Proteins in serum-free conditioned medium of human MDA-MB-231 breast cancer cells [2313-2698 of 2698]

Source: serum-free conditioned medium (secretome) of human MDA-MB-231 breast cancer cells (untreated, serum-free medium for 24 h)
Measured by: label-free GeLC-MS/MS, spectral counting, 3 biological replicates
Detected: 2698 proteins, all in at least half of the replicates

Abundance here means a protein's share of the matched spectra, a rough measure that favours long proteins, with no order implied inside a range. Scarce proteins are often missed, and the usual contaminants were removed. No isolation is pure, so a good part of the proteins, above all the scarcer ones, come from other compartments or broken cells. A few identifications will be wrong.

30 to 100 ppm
symbol,description
ABHD11,sn-1-specific diacylglycerol lipase ABHD11
APMAP,Adipocyte plasma membrane-associated protein
CHMP2A,Charged multivesicular body protein 2a
CTNNBL1,Beta-catenin-like protein 1
GPC6,Glypican-6
HEXIM1,Protein HEXIM1
HP1BP3,Heterochromatin protein 1-binding protein 3
MAN2A2,Alpha-mannosidase 2x
MED18,Mediator of RNA polymerase II transcription subunit 18
PLXDC2,Plexin domain-containing protein 2
POSTN,Periostin
RP2,Protein XRP2
S100A3,Protein S100-A3
S100A4,Protein S100-A4
STAM2,Signal transducing adapter molecule 2
TACO1,Translational activator of cytochrome c oxidase 1
TGFBR2,TGF-beta receptor type-2
TPBG,Trophoblast glycoprotein
TRMT5,tRNA (guanine(37)-N(1))-methyltransferase
UBXN1,UBX domain-containing protein 1
VPS26B,Vacuolar protein sorting-associated protein 26B
YTHDF2,YTH domain-containing family protein 2

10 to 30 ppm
symbol,protein name
AAMDC,Mth938 domain-containing protein
AAR2,Protein AAR2 homolog
ABCC1,Multidrug resistance-associated protein 1
ADA,Adenosine deaminase
ADM,Pro-adrenomedullin
ADO,2-aminoethanethiol dioxygenase
AFG3L2,Mitochondrial inner membrane m-AAA protease component AFG3L2
AIDA,"Axin interactor, dorsalization-associated protein"
AK4,"Adenylate kinase 4, mitochondrial"
AKAP8L,A-kinase anchor protein 8-like
AKR1B10,Aldo-keto reductase family 1 member B10
ALDH3A1,"Aldehyde dehydrogenase, dimeric NADP-preferring"
ANKRD26,Ankyrin repeat domain-containing protein 26
ANLN,Anillin
ANTXR2,Anthrax toxin receptor 2
ANXA11/ANXA13,Annexin A11
AP3S1,AP-3 complex subunit sigma-1
ARF6,ADP-ribosylation factor 6
ARFGEF3,Brefeldin A-inhibited guanine nucleotide-exchange protein 3
ARG1,Arginase-1
ARHGEF17/BRI3BP/LAMB3,Rho guanine nucleotide exchange factor 17
ARHGEF18,Rho guanine nucleotide exchange factor 18
ARHGEF7,Rho guanine nucleotide exchange factor 7
ARIH1,E3 ubiquitin-protein ligase ARIH1
ARL1,ADP-ribosylation factor-like protein 1
ASS1,Argininosuccinate synthase
ATE1,Arginyl-tRNA--protein transferase 1
ATG4B,Cysteine protease ATG4B
ATG5,Autophagy protein 5
ATP13A2,Polyamine-transporting ATPase 13A2
ATP6V0D1,V-type proton ATPase subunit d 1
ATP6V1E1/ATP6V1E2,V-type proton ATPase subunit E 1
B3GALNT1,"UDP-GalNAc:beta-1,3-N-acetylgalactosaminyltransferase 1"
B4GALT4,"Beta-1,4-galactosyltransferase 4"
BAG1,BAG family molecular chaperone regulator 1
BCL2L1,Bcl-2-like protein 1
BICD2,Protein bicaudal D homolog 2
BID,BH3-interacting domain death agonist
BPHL,Serine hydrolase BPHL
BRK1,Protein BRICK1
C1RL,Complement C1r subcomponent-like protein
CALB2,Calretinin
CARD19,Caspase recruitment domain-containing protein 19
CASP6,Caspase-6
CCAR1,Cell division cycle and apoptosis regulator protein 1
CCNH,Cyclin-H
CCNK,Cyclin-K
CCS,Copper chaperone for superoxide dismutase
CD274,Programmed cell death 1 ligand 1
CDCA8,Borealin
CDK5,Cyclin-dependent kinase 5
CELF1,CUGBP Elav-like family member 1
CELSR2,Cadherin EGF LAG seven-pass G-type receptor 2
CEMIP2,Cell surface hyaluronidase CEMIP2
CES4A,Carboxylesterase 4A
CHMP5,Charged multivesicular body protein 5
CHMP6,Charged multivesicular body protein 6
CHRAC1,Chromatin accessibility complex protein 1
CHSY3,Chondroitin sulfate synthase 3
CIT,Citron Rho-interacting kinase
CLIC3,Chloride intracellular channel protein 3
CLNS1A,Methylosome subunit pICln
CNOT7,CCR4-NOT transcription complex subunit 7
CNOT9,CCR4-NOT transcription complex subunit 9
COG7,Conserved oligomeric Golgi complex subunit 7
COMMD2,COMM domain-containing protein 2
COMT,Catechol O-methyltransferase
COPG2,Coatomer subunit gamma-2
CRISPLD1,Cysteine-rich secretory protein LCCL domain-containing 1
CSNK1A1/CSNK1A1L,Casein kinase I isoform alpha
CSNK1G3/CSNK1G2/CSNK1G1,Casein kinase I isoform gamma-3
CSNK2A2,Casein kinase II subunit alpha'
CTSO,Cathepsin O
CWC27,Spliceosome-associated protein CWC27 homolog
CWF19L1,CWF19-like protein 1
CYB5R2,NADH-cytochrome b5 reductase 2
CYP4X1,Cytochrome P450 4X1
DECR1,"2,4-dienoyl-CoA reductase [(3E)-enoyl-CoA-producing], mitochondrial"
DENND6A,Protein DENND6A
DFFA,DNA fragmentation factor subunit alpha
DHX8,ATP-dependent RNA helicase DHX8
DLAT,"Dihydrolipoyllysine-residue acetyltransferase component of pyruvate dehydrogenase complex, mitochondrial"
DLK2,Protein delta homolog 2
DNAJC10,DnaJ homolog subfamily C member 10
DNAJC11,DnaJ homolog subfamily C member 11
DOHH,Deoxyhypusine hydroxylase
DPF2,Zinc finger protein ubi-d4
DPH5,Diphthine methyl ester synthase
DPYSL3,Dihydropyrimidinase-related protein 3
DR1,Protein Dr1
DYNLT1,Dynein light chain Tctex-type 1
ECHDC1,Ethylmalonyl-CoA decarboxylase
EIF1AD,Probable RNA-binding protein EIF1AD
ELAC2,Zinc phosphodiesterase ELAC protein 2
ENSA,Alpha-endosulfine
ENY2,Transcription and mRNA export factor ENY2
EPHB3,Ephrin type-B receptor 3
EPHX1,Epoxide hydrolase 1
EPN2,Epsin-2
EPS15,Epidermal growth factor receptor substrate 15
ESYT2,Extended synaptotagmin-2
ETHE1,"Persulfide dioxygenase ETHE1, mitochondrial"
EVPL,Envoplakin
EXOC6B,Exocyst complex component 6B
FAM114A1,Protein NOXP20
FAM50A/FAM50B,Protein FAM50A
FAM98A,Protein FAM98A
FAU,Ubiquitin-like FUBI-ribosomal protein eS30 fusion protein
FNTB,Protein farnesyltransferase subunit beta
FUBP3,Far upstream element-binding protein 3
FURIN,Furin
GALNT18,Polypeptide N-acetylgalactosaminyltransferase 18
GAMT,Guanidinoacetate N-methyltransferase
GAN,Gigaxonin
GATD1,Glutamine amidotransferase-like class 1 domain-containing protein 1
GIT1,ARF GTPase-activating protein GIT1
GIT2,ARF GTPase-activating protein GIT2
GLMP,Glycosylated lysosomal membrane protein
GMPPA,Mannose-1-phosphate guanylyltransferase regulatory subunit alpha
GNB4/GNB3,Guanine nucleotide-binding protein subunit beta-4
GNPDA2,Glucosamine-6-phosphate deaminase 2
GOLIM4,Golgi integral membrane protein 4
GPR180,Integral membrane protein GPR180
GSK3A,Glycogen synthase kinase-3 alpha
GSK3B,Glycogen synthase kinase-3 beta
GSKIP,GSK3B-interacting protein
GTPBP8,GTP-binding protein 8
GYS1,"Glycogen [starch] synthase, muscle"
HDGFL3,Hepatoma-derived growth factor-related protein 3
HEATR1,HEAT repeat-containing protein 1
HECTD3,E3 ubiquitin-protein ligase HECTD3
HGH1,Protein HGH1 homolog
HIKESHI,Protein Hikeshi
HRAS,GTPase HRas
HS1BP3,HCLS1-binding protein 3
HSDL2,Hydroxysteroid dehydrogenase-like protein 2
ICOSLG,ICOS ligand
IFT27,Intraflagellar transport protein 27 homolog
IGFN1,Immunoglobulin-like and fibronectin type III domain-containing protein 1
IMPDH1,Inosine-5'-monophosphate dehydrogenase 1
INHBA,Inhibin beta A chain
ISG20,Interferon-stimulated gene 20 kDa protein
ITGB5,Integrin beta-5
ITGB6,Integrin beta-6
ITM2C,Integral membrane protein 2C
JAK1,Tyrosine-protein kinase JAK1
KDM2A,Lysine-specific demethylase 2A
KIF27,Kinesin-like protein KIF27
KIRREL1,Kin of IRRE-like protein 1
KMT2C,Histone-lysine N-methyltransferase 2C
KPNA1,Importin subunit alpha-5
KYAT1,Kynurenine--oxoglutarate transaminase 1
L3HYPDH,Trans-3-hydroxy-L-proline dehydratase
LAMTOR1,Ragulator complex protein LAMTOR1
LAMTOR3,Ragulator complex protein LAMTOR3
LBR,Delta(14)-sterol reductase LBR
LIG1,DNA ligase 1
LIMCH1,LIM and calponin homology domains-containing protein 1
LIMS1/LIMS2,LIM and senescent cell antigen-like-containing domain protein 1
LLGL2,LLGL scribble cell polarity complex component 2
LPXN,Leupaxin
LRPAP1,Alpha-2-macroglobulin receptor-associated protein
LRRC40,Leucine-rich repeat-containing protein 40
LRRFIP2,Leucine-rich repeat flightless-interacting protein 2
LSM1,U6 snRNA-associated Sm-like protein LSm1
LSM14A,Protein LSM14 homolog A
LSM4,U6 snRNA-associated Sm-like protein LSm4
LSM8,U6 snRNA-associated Sm-like protein LSm8
LUM,Lumican
LXN,Latexin
MAP4K4,Mitogen-activated protein kinase kinase kinase kinase 4
MAPK3,Mitogen-activated protein kinase 3
MAPRE3,Microtubule-associated protein RP/EB family member 3
MGST1,Microsomal glutathione S-transferase 1
MICALL1,MICAL-like protein 1
MINDY3,Ubiquitin carboxyl-terminal hydrolase MINDY-3
MPI,Mannose-6-phosphate isomerase
MRPL49,Large ribosomal subunit protein mL49
MTDH,Protein LYRIC
MYCBP,c-Myc-binding protein
MYD88,Myeloid differentiation primary response protein MyD88
MYO18A,Unconventional myosin-XVIIIa
MYO1B,Unconventional myosin-Ib
MYO1E/MYO1F,Unconventional myosin-Ie
NCOR1,Nuclear receptor corepressor 1
NDRG3,Protein NDRG3
NEDD4L,E3 ubiquitin-protein ligase NEDD4-like
NELFB,Negative elongation factor B
NLGN1,Neuroligin-1
NOG,Noggin
NPEPL1,Probable aminopeptidase NPEPL1
NT5C,"5'(3')-deoxyribonucleotidase, cytosolic type"
NT5DC3,5'-nucleotidase domain-containing protein 3
NUB1,NEDD8 ultimate buster 1
NUDCD2,NudC domain-containing protein 2
NUDT14,Uridine diphosphate glucose pyrophosphatase NUDT14
NUDT15,Nucleotide triphosphate diphosphatase NUDT15
NUP214,Nuclear pore complex protein Nup214
NUP85,Nuclear pore complex protein Nup85
NUP98,Nuclear pore complex protein Nup98-Nup96
OGFR,Opioid growth factor receptor
OGT,UDP-N-acetylglucosamine--peptide N-acetylglucosaminyltransferase 110 kDa subunit
OXSM,"3-oxoacyl-[acyl-carrier-protein] synthase, mitochondrial"
P4HA1,Prolyl 4-hydroxylase subunit alpha-1
PABPN1/BCL2L2/PABPN1L,Polyadenylate-binding protein 2
PAPLN,Papilin
PAPSS2,Bifunctional 3'-phosphoadenosine 5'-phosphosulfate synthase 2
PARP4,Protein mono-ADP-ribosyltransferase PARP4
PAWR,PRKC apoptosis WT1 regulator protein
PCDH1,Protocadherin-1
PCM1,Pericentriolar material 1 protein
PCYT1A,Choline-phosphate cytidylyltransferase A
PDAP1,28 kDa heat- and acid-stable phosphoprotein
PFKL,"ATP-dependent 6-phosphofructokinase, liver type"
PGGT1B,Geranylgeranyl transferase type-1 subunit beta
PGRMC2,Membrane-associated progesterone receptor component 2
PHAX,Phosphorylated adapter RNA export protein
PICALM/SNAP91,Phosphatidylinositol-binding clathrin assembly protein
PLCG2,"1-phosphatidylinositol 4,5-bisphosphate phosphodiesterase gamma-2"
PLEKHA6,Pleckstrin homology domain-containing family A member 6
PLSCR1,Phospholipid scramblase 1
PNPT1,"Polyribonucleotide nucleotidyltransferase 1, mitochondrial"
POGZ,Pogo transposable element with ZNF domain
POLA1,DNA polymerase alpha catalytic subunit
POLDIP2,Polymerase delta-interacting protein 2
POLR2A,DNA-directed RNA polymerase II subunit RPB1
POLR2H,"DNA-directed RNA polymerases I, II, and III subunit RPABC3"
POMK,Protein O-mannose kinase
PPIL4,Peptidyl-prolyl cis-trans isomerase-like 4
PPP1R10,Serine/threonine-protein phosphatase 1 regulatory subunit 10
PPP1R8,Nuclear inhibitor of protein phosphatase 1
PPP2R5C,Serine/threonine-protein phosphatase 2A 56 kDa regulatory subunit gamma isoform
PPP4R2,Serine/threonine-protein phosphatase 4 regulatory subunit 2
PPWD1,Peptidylprolyl isomerase domain and WD repeat-containing protein 1
PRAME,Melanoma antigen preferentially expressed in tumors
PRKAA1/PRKAA2,5'-AMP-activated protein kinase catalytic subunit alpha-1
PRMT6,Protein arginine N-methyltransferase 6
PRPF38B,Pre-mRNA-splicing factor 38B
PSIP1,PC4 and SFRS1-interacting protein
PSMF1,Proteasome inhibitor PI31 subunit
PSMG2,Proteasome assembly chaperone 2
PSMG4,Proteasome assembly chaperone 4
PTGFRN,Prostaglandin F2 receptor negative regulator
PTPRA,Receptor-type tyrosine-protein phosphatase alpha
PTPRU,Receptor-type tyrosine-protein phosphatase U
PTS,6-pyruvoyl tetrahydrobiopterin synthase
PUS1,Pseudouridylate synthase 1 homolog
QKI,KH domain-containing RNA-binding protein QKI
RAB3GAP2,Rab3 GTPase-activating protein non-catalytic subunit
RAB4A,Ras-related protein Rab-4A
RABAC1,Prenylated Rab acceptor protein 1
RABEPK,Rab9 effector protein with kelch motifs
RACGAP1,Rac GTPase-activating protein 1
RANBP9,Ran-binding protein 9
RBM14,RNA-binding protein 14
RBMXL1,"RNA binding motif protein, X-linked-like-1"
RIOX1,Ribosomal oxygenase 1
RIOX2,Ribosomal oxygenase 2
RNF2,E3 ubiquitin-protein ligase RING2
RNF40,E3 ubiquitin-protein ligase BRE1B
RNF7,RING-box protein 2
ROBO4,Roundabout homolog 4
ROCK1,Rho-associated protein kinase 1
RPL32,Large ribosomal subunit protein eL32
RPL34,Large ribosomal subunit protein eL34
RPL37A/RPL37AP8,Large ribosomal subunit protein eL43
RPL7L1,Ribosomal protein uL30-like
RPN1,Dolichyl-diphosphooligosaccharide--protein glycosyltransferase subunit 1
RPP40,Ribonuclease P protein subunit p40
RPS23,Small ribosomal subunit protein uS12
RPUSD2,Pseudouridylate synthase RPUSD2
RSF1,Remodeling and spacing factor 1
RSPRY1,RING finger and SPRY domain-containing protein 1
S100A8,Protein S100-A8
SCARB2,Lysosome membrane protein 2
SDHB,"Succinate dehydrogenase [ubiquinone] iron-sulfur subunit, mitochondrial"
SECTM1,Secreted and transmembrane protein 1
SEH1L,Nucleoporin SEH1
SEMA4C,Semaphorin-4C
SEPTIN10,Septin-10
SEPTIN8,Septin-8
SF3B5,Splicing factor 3B subunit 5
SH3GLB2,Endophilin-B2
SH3KBP1,SH3 domain-containing kinase-binding protein 1
SHISA5,Protein shisa-5
SHOC2,Leucine-rich repeat protein SHOC-2
SLC29A1,Equilibrative nucleoside transporter 1
SLC2A14/SLC2A3,"Solute carrier family 2, facilitated glucose transporter member 14"
SLC30A1,Proton-coupled zinc antiporter SLC30A1
SLC38A1,Sodium-coupled neutral amino acid symporter 1
SLC38A10,Solute carrier family 38 member 10
SMAP,Small acidic protein
SMARCB1,SWI/SNF-related matrix-associated actin-dependent regulator of chromatin subfamily B member 1
SMARCE1,SWI/SNF-related matrix-associated actin-dependent regulator of chromatin subfamily E member 1
SNRPC,U1 small nuclear ribonucleoprotein C
SNX9,Sorting nexin-9
SORBS2,Sorbin and SH3 domain-containing protein 2
SPTA1,"Spectrin alpha chain, erythrocytic 1"
SRPK2,SRSF protein kinase 2
SRPRA,Signal recognition particle receptor subunit alpha
SRPX2,Sushi repeat-containing protein SRPX2
SRRT,Serrate RNA effector molecule homolog
ST3GAL2,"CMP-N-acetylneuraminate-beta-galactosamide-alpha-2,3-sialyltransferase 2"
STK38/STK38L,Serine/threonine-protein kinase 38
STMN2,Stathmin-2
STRBP,Spermatid perinuclear RNA-binding protein
STRN3,Striatin-3
STX12,Syntaxin-12
STXBP3,Syntaxin-binding protein 3
TAB1,TGF-beta-activated kinase 1 and MAP3K7-binding protein 1
TAX1BP3,Tax1-binding protein 3
TBCC,Tubulin-specific chaperone C
TBCE,Tubulin-specific chaperone E
TENM3,Teneurin-3
TERF2IP,Telomeric repeat-binding factor 2-interacting protein 1
TFAM,"Transcription factor A, mitochondrial"
TFF2,Trefoil factor 2
THOC6,THO complex subunit 6
THSD4,Thrombospondin type-1 domain-containing protein 4
TIMM44,Mitochondrial import inner membrane translocase subunit TIM44
TMA7,Translation machinery-associated protein 7
TOM1L1,TOM1-like protein 1
TOR1AIP2,Torsin-1A-interacting protein 2
TRIM21,E3 ubiquitin-protein ligase TRIM21
TRMT11,tRNA (guanine(10)-N(2))-methyltransferase TRMT11
TRRAP,Transformation/transcription domain-associated protein
TSEN15,tRNA-splicing endonuclease subunit Sen15
TTC1,Tetratricopeptide repeat protein 1
TXNDC15,Thioredoxin domain-containing protein 15
TXNIP,Thioredoxin-interacting protein
TYK2,Non-receptor tyrosine-protein kinase TYK2
TYMP,Thymidine phosphorylase
TYMS,Thymidylate synthase
UACA,Uveal autoantigen with coiled-coil domains and ankyrin repeats
UBE2D1/UBE2D4,Ubiquitin-conjugating enzyme E2 D1
UBE2G1,Ubiquitin-conjugating enzyme E2 G1
UBE2T,Ubiquitin-conjugating enzyme E2 T
UBE4B,Ubiquitin conjugation factor E4 B
UBL4A,Ubiquitin-like protein 4A
UBL5,Ubiquitin-like protein 5
UBR2,E3 ubiquitin-protein ligase UBR2
UCK2,Uridine-cytidine kinase 2
UEVLD,Ubiquitin-conjugating enzyme E2 variant 3
UHRF1,E3 ubiquitin-protein ligase UHRF1
UNC13D,Protein unc-13 homolog D
USP13,Ubiquitin carboxyl-terminal hydrolase 13
UTP20,Small subunit processome component 20 homolog
VAC14,Protein VAC14 homolog
VAV2,Guanine nucleotide exchange factor VAV2
VMA22,Vacuolar ATPase assembly protein VMA22
VPS13A,Intermembrane lipid transfer protein VPS13A
VPS18,Vacuolar protein sorting-associated protein 18 homolog
VPS25,Vacuolar protein-sorting-associated protein 25
VPS52,Vacuolar protein sorting-associated protein 52 homolog
WASF2,Actin-binding protein WASF2
WASHC4,WASH complex subunit 4
WDR54,WD repeat-containing protein 54
WDR6,tRNA (34-2'-O)-methyltransferase regulator WDR6
WDSUB1,"WD repeat, SAM and U-box domain-containing protein 1"
WTAP,Pre-mRNA-splicing regulator WTAP
XIRP2,Xin actin-binding repeat-containing protein 2
XPO4,Exportin-4
ZFAND1,AN1-type zinc finger protein 1
ZNRD2,Protein ZNRD2